Glycine max GLYMA_16G044900 Glyceraldehyde-3-phosphate dehydrogenase

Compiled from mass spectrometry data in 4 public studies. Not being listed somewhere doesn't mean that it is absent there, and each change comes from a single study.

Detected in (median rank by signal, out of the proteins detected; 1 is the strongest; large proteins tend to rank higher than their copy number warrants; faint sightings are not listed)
* leaf; rank 42 of 1800 (3 studies, 23 to 73)
* leaf (Glycine max with Tetranychus urticae); rank 38 of 840 (1 study)
* root; rank 510 of 5500 (1 study)